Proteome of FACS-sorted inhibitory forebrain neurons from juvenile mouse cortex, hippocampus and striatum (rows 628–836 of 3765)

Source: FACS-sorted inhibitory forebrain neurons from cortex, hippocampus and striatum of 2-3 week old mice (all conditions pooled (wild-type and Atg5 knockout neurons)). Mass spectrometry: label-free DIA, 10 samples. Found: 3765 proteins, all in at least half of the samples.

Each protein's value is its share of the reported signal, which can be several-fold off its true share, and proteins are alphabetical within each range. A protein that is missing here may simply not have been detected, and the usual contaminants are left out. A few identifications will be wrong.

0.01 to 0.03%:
- Acadm, Medium-chain specific acyl-CoA dehydrogenase, mitochondrial [P45952]
- Acat2, Acetyl-CoA acetyltransferase, cytosolic [Q8CAY6]
- Actr3, Actin-related protein 3 [Q99JY9]
- Add1, Alpha-adducin [Q9QYC0]
- Ado, 2-aminoethanethiol dioxygenase [Q6PDY2]
- Ahsa1, Activator of 90 kDa heat shock protein ATPase homolog 1 [Q8BK64]
- Aimp1, Aminoacyl tRNA synthase complex-interacting multifunctional protein 1 [P31230]
- Aldh6a1, Methylmalonate-semialdehyde/malonate-semialdehyde dehydrogenase [acylating], mitochondrial [Q9EQ20]
- Aldoc, Fructose-bisphosphate aldolase C [P05063]
- Alox5ap, Arachidonate 5-lipoxygenase-activating protein [P30355]
- Amph, Amphiphysin [Q7TQF7]
- Anxa5, Annexin A5 [P48036]
- Ap2a1, AP-2 complex subunit alpha-1 [P17426]
- Arl8a, ADP-ribosylation factor-like protein 8A [Q8VEH3]
- Arl8b, ADP-ribosylation factor-like protein 8B [Q9CQW2]
- Armc10, Armadillo repeat-containing protein 10 [Q9D0L7]
- Atp1a2, Sodium/potassium-transporting ATPase subunit alpha-2 [Q6PIE5]
- Atp5pd, ATP synthase peripheral stalk subunit d, mitochondrial [Q9DCX2]
- Auh, Methylglutaconyl-CoA hydratase, mitochondrial [Q9JLZ3]
- Bcas1, Breast carcinoma-amplified sequence 1 homolog [Q80YN3]
- Brox, BRO1 domain-containing protein BROX [Q8K2Q7]
- Camk2d, Calcium/calmodulin-dependent protein kinase type II subunit delta [Q6PHZ2]
- Cand1, Cullin-associated NEDD8-dissociated protein 1 [Q6ZQ38]
- Cap1, Adenylyl cyclase-associated protein 1 [P40124]
- Caprin1, Caprin-1 [Q60865]
- Cbx5, Chromobox protein homolog 5 [Q61686]
- Cdk11b, Cyclin-dependent kinase 11B [P24788]
- Cdk9, Cyclin-dependent kinase 9 [Q99J95]
- Cep170, Centrosomal protein of 170 kDa [Q6A065]
- Chchd3, MICOS complex subunit Mic19 [Q9CRB9]
- Chd5/Chd4, Chromodomain-helicase-DNA-binding protein 5 [A2A8L1]
- Chmp2a, Charged multivesicular body protein 2a [Q9DB34]
- Cnn3, Calponin-3 [Q9DAW9]
- Copb1, Coatomer subunit beta [Q9JIF7]
- Cops2, COP9 signalosome complex subunit 2 [P61202]
- Coro1b, Coronin-1B [Q9WUM3]
- Cpsf7, Cleavage and polyadenylation specificity factor subunit 7 [Q8BTV2]
- Cryl1, Lambda-crystallin homolog [Q99KP3]
- Dbn1, Drebrin [Q9QXS6]
- Ddah1, N(G),N(G)-dimethylarginine dimethylaminohydrolase 1 [Q9CWS0]
- Ddx21, Nucleolar RNA helicase 2 [Q9JIK5]
- Ddx42, ATP-dependent RNA helicase DDX42 [Q810A7]
- Denr, Density-regulated protein [Q9CQJ6]
- Dlat, Dihydrolipoyllysine-residue acetyltransferase component of pyruvate dehydrogenase complex, mitochondrial [Q8BMF4]
- Dnajc9, DnaJ homolog subfamily C member 9 [Q91WN1]
- Dnm2, Dynamin-2 [P39054]
- Dnpep, Aspartyl aminopeptidase [Q9Z2W0]
- Dpysl4, Dihydropyrimidinase-related protein 4 [O35098]
- Dync1li1, Cytoplasmic dynein 1 light intermediate chain 1 [Q8R1Q8]
- Dync1li2, Cytoplasmic dynein 1 light intermediate chain 2 [Q6PDL0]
- Eef1a2, Elongation factor 1-alpha 2 [P62631]
- Efhd2, EF-hand domain-containing protein D2 [Q9D8Y0]
- Eif2s3x, Eukaryotic translation initiation factor 2 subunit 3, X-linked [Q9Z0N1]
- Eif3b, Eukaryotic translation initiation factor 3 subunit B [Q8JZQ9]
- Eif3c, Eukaryotic translation initiation factor 3 subunit C [Q8R1B4]
- Eif3d, Eukaryotic translation initiation factor 3 subunit D [O70194]
- Eif3f, Eukaryotic translation initiation factor 3 subunit F [Q9DCH4]
- Eif3l, Eukaryotic translation initiation factor 3 subunit L [Q8QZY1]
- Eif4g1, Eukaryotic translation initiation factor 4 gamma 1 [Q6NZJ6]
- Emd, Emerin [O08579]
- Epb41l3, Band 4.1-like protein 3 [Q9WV92]
- Erh, Enhancer of rudimentary homolog [P84089]
- Etf1, Eukaryotic peptide chain release factor subunit 1 [Q8BWY3]
- Etfa, Electron transfer flavoprotein subunit alpha, mitochondrial [Q99LC5]
- Farsa, Phenylalanine--tRNA ligase alpha subunit [Q8C0C7]
- Fip1l1, Pre-mRNA 3'-end-processing factor FIP1 [Q9D824]
- Flna, Filamin-A [Q8BTM8]
- Gar1, H/ACA ribonucleoprotein complex subunit 1 [Q9CY66]
- Gart, Trifunctional purine biosynthetic protein adenosine-3 [Q64737]
- Glrx3, Glutaredoxin-3 [Q9CQM9]
- Gnas, Guanine nucleotide-binding protein G(s) subunit alpha isoforms short [P63094]
- Gpd1, Glycerol-3-phosphate dehydrogenase [NAD(+)], cytoplasmic [P13707]
- Gpi, Glucose-6-phosphate isomerase [P06745]
- Hdgfl2, Hepatoma-derived growth factor-related protein 2 [Q3UMU9]
- Hmga1, High mobility group protein HMG-I/HMG-Y [P17095]
- Hmgcs1, Hydroxymethylglutaryl-CoA synthase, cytoplasmic [Q8JZK9]
- Hmgn5, High mobility group nucleosome-binding domain-containing protein 5 [Q9JL35]
- Hsd17b11, Estradiol 17-beta-dehydrogenase 11 [Q9EQ06]
- Hsd17b12, Very-long-chain 3-oxoacyl-CoA reductase [O70503]
- Hyou1, Hypoxia up-regulated protein 1 [Q9JKR6]
- Ifit3, Interferon-induced protein with tetratricopeptide repeats 3 [Q64345]
- Ipo7, Importin-7 [Q9EPL8]
- Ivd, Isovaleryl-CoA dehydrogenase, mitochondrial [Q9JHI5]
- Kars1, Lysine--tRNA ligase [Q99MN1]
- Lin7c, Protein lin-7 homolog C [O88952]
- Map1a, Microtubule-associated protein 1A [Q9QYR6]
- Map7d1, MAP7 domain-containing protein 1 [A2AJI0]
- Mapre2, Microtubule-associated protein RP/EB family member 2 [Q8R001]
- Mars1, Methionine--tRNA ligase, cytoplasmic [Q68FL6]
- Mat2a, S-adenosylmethionine synthase isoform type-2 [Q3THS6]
- Mcm7, DNA replication licensing factor MCM7 [Q61881]
- Mesd, LRP chaperone MESD [Q9ERE7]
- Metap2, Methionine aminopeptidase 2 [O08663]
- Mlec, Malectin [Q6ZQI3]
- Mtpn, Myotrophin [P62774]
- Mtrex, Exosome RNA helicase MTR4 [Q9CZU3]
- Myh10, Myosin-10 [Q61879]
- Myl12b/Myl9, Myosin regulatory light chain 12B [Q3THE2]
- Naca, Nascent polypeptide-associated complex subunit alpha, muscle-specific form [P70670]
- Ndufa10, NADH dehydrogenase [ubiquinone] 1 alpha subcomplex subunit 10, mitochondrial [Q99LC3]
- Nomo1, BOS complex subunit NOMO1 [Q6GQT9]
- Npl, N-acetylneuraminate lyase [Q9DCJ9]
- Nras, GTPase NRas [P08556]
- Nudt21, Cleavage and polyadenylation specificity factor subunit 5 [Q9CQF3]
- Nup93, Nuclear pore complex protein Nup93 [Q8BJ71]
- Oga, Protein O-GlcNAcase [Q9EQQ9]
- Ola1, Obg-like ATPase 1 [Q9CZ30]
- Oxct1, Succinyl-CoA:3-ketoacid coenzyme A transferase 1, mitochondrial [Q9D0K2]
- Pabpn1, Polyadenylate-binding protein 2 [Q8CCS6]
- Paics, Bifunctional phosphoribosylaminoimidazole carboxylase/phosphoribosylaminoimidazole succinocarboxamide synthetase [Q9DCL9]
- Pc, Pyruvate carboxylase, mitochondrial [Q05920]
- Pcyox1, Prenylcysteine oxidase 1 [Q9CQF9]
- Pfas, Phosphoribosylformylglycinamidine synthase [Q5SUR0]
- Pfkl, ATP-dependent 6-phosphofructokinase, liver type [P12382]
- Pgd, 6-phosphogluconate dehydrogenase, decarboxylating [Q9DCD0]
- Phf5a, PHD finger-like domain-containing protein 5A [P83870]
- Pin1, Peptidyl-prolyl cis-trans isomerase NIMA-interacting 1 [Q9QUR7]
- Plrg1, Pleiotropic regulator 1 [Q922V4]
- Polr2c, DNA-directed RNA polymerase II subunit RPB3 [P97760]
- Por, NADPH--cytochrome P450 reductase [P37040]
- Ppp2r1a, Serine/threonine-protein phosphatase 2A 65 kDa regulatory subunit A alpha isoform [Q76MZ3]
- Ppp2r2a, Serine/threonine-protein phosphatase 2A 55 kDa regulatory subunit B alpha isoform [Q6P1F6]
- Preb, Guanine nucleotide-exchange factor SEC12 [Q9WUQ2]
- Prpf3, U4/U6 small nuclear ribonucleoprotein Prp3 [Q922U1]
- Prpf31, U4/U6 small nuclear ribonucleoprotein Prp31 [Q8CCF0]
- Prpf40a, Pre-mRNA-processing factor 40 homolog A [Q9R1C7]
- Prpsap2, Phosphoribosyl pyrophosphate synthase-associated protein 2 [Q8R574]
- Psap, Prosaposin [Q61207]
- Psat1, Phosphoserine aminotransferase [Q99K85]
- Psma2, Proteasome subunit alpha type-2 [P49722]
- Psmd11, 26S proteasome non-ATPase regulatory subunit 11 [Q8BG32]
- Psmd14, 26S proteasome non-ATPase regulatory subunit 14 [O35593]
- Psmd2, 26S proteasome non-ATPase regulatory subunit 2 [Q8VDM4]
- Psmd3, 26S proteasome non-ATPase regulatory subunit 3 [P14685]
- Pura, Transcriptional activator protein Pur-alpha [P42669]
- Pygb, Glycogen phosphorylase, brain form [Q8CI94]
- Qars1, Glutamine--tRNA ligase [Q8BML9]
- Rab3a, Ras-related protein Rab-3A [P63011]
- Rap2b/Rap2a/Rap2c, Ras-related protein Rap-2b [P61226]
- Rars1, Arginine--tRNA ligase, cytoplasmic [Q9D0I9]
- Rbm10, RNA-binding protein 10 [Q99KG3]
- Rbm25, RNA-binding protein 25 [B2RY56]
- Rbm4/Rbm4b, RNA-binding protein 4 [Q8C7Q4]
- Rnf2, E3 ubiquitin-protein ligase RING2 [Q9CQJ4]
- Rnmt, mRNA cap guanine-N(7) methyltransferase [Q9D0L8]
- Rnpep, Aminopeptidase B [Q8VCT3]
- Rpl30, Large ribosomal subunit protein eL30 [P62889]
- Rpl36a, Large ribosomal subunit protein eL42 [P83882]
- Rrbp1, Ribosome-binding protein 1 [Q99PL5]
- Rufy3, Protein RUFY3 [Q9D394]
- Sae1, SUMO-activating enzyme subunit 1 [Q9R1T2]
- Samhd1, Deoxynucleoside triphosphate triphosphohydrolase SAMHD1 [Q60710]
- Samm50, Sorting and assembly machinery component 50 homolog [Q8BGH2]
- Sart3, Spliceosome associated factor 3, U4/U6 recycling protein [Q9JLI8]
- Sccpdh, Saccharopine dehydrogenase-like oxidoreductase [Q8R127]
- Sec11a, Signal peptidase complex catalytic subunit SEC11A [Q9R0P6]
- Sec22b, Vesicle-trafficking protein SEC22b [O08547]
- Selenoh, Selenoprotein H [Q3UQA7]
- Septin7, Septin-7 [O55131]
- Sf3b6, Splicing factor 3B subunit 6 [P59708]
- Smarca1/Smarca5, SWI/SNF-related matrix-associated actin-dependent regulator of chromatin subfamily A member 1 [Q6PGB8]
- Smc3, Structural maintenance of chromosomes protein 3 [Q9CW03]
- Snrpa, U1 small nuclear ribonucleoprotein A [Q62189]
- Snrpb2, U2 small nuclear ribonucleoprotein B'' [Q9CQI7]
- Snrpf, Small nuclear ribonucleoprotein F [P62307]
- Snw1, SNW domain-containing protein 1 [Q9CSN1]
- Snx2, Sorting nexin-2 [Q9CWK8]
- Sptan1, Spectrin alpha chain, non-erythrocytic 1 [P16546]
- Sri, Sorcin [Q6P069]
- Srp68, Signal recognition particle subunit SRP68 [Q8BMA6]
- Srrm2, Serine/arginine repetitive matrix protein 2 [Q8BTI8]
- Stag1, Cohesin subunit SA-1 [Q9D3E6]
- Strap, Serine-threonine kinase receptor-associated protein [Q9Z1Z2]
- Stx1b, Syntaxin-1B [P61264]
- Stx7, Syntaxin-7 [O70439]
- Sun2, SUN domain-containing protein 2 [Q8BJS4]
- Supt5h, Transcription elongation factor SPT5 [O55201]
- Syn1, Synapsin-1 [O88935]
- Tagln3, Transgelin-3 [Q9R1Q8]
- Tcerg1, Transcription elongation regulator 1 [Q8CGF7]
- Tcof1, Treacle protein [O08784]
- Thoc1, THO complex subunit 1 [Q8R3N6]
- Thop1, Thimet oligopeptidase [Q8C1A5]
- Thumpd1, THUMP domain-containing protein 1 [Q99J36]
- Thy1, Thy-1 membrane glycoprotein [P01831]
- Tial1, Nucleolysin TIAR [P70318]
- Tiam2, Rho guanine nucleotide exchange factor TIAM2 [Q6ZPF3]
- Tiprl, TIP41-like protein [Q8BH58]
- Tmx4, Thioredoxin-related transmembrane protein 4 [Q8C0L0]
- Tnik/Map4k4/Mink1, Traf2 and NCK-interacting protein kinase [P83510]
- Tomm70, Mitochondrial import receptor subunit TOM70 [Q9CZW5]
- Tp53bp1, TP53-binding protein 1 [P70399]
- Tpr, Nucleoprotein TPR [F6ZDS4]
- Tsn, Translin [Q62348]
- Tubg1, Tubulin gamma-1 chain [P83887]
- Txnl1, Thioredoxin-like protein 1 [Q8CDN6]
- Txnrd1, Thioredoxin reductase 1, cytoplasmic [Q9JMH6]
- Ube2k, Ubiquitin-conjugating enzyme E2 K [P61087]
- Ube2l3, Ubiquitin-conjugating enzyme E2 L3 [P68037]
- Ube3a, Ubiquitin-protein ligase E3A [O08759]
- Ubxn1, UBX domain-containing protein 1 [Q922Y1]
- Uqcrb, Cytochrome b-c1 complex subunit 7 [Q9D855]
- Uvrag, UV radiation resistance-associated protein [Q8K245]
- Vps26a, Vacuolar protein sorting-associated protein 26A [P40336]
- Vps35, Vacuolar protein sorting-associated protein 35 [Q9EQH3]
- Vta1, Vacuolar protein sorting-associated protein VTA1 homolog [Q9CR26]
- Wbp2, WW domain-binding protein 2 [P97765]
- Xpo1, Exportin-1 [Q6P5F9]
- Yars1, Tyrosine--tRNA ligase, cytoplasmic [Q91WQ3]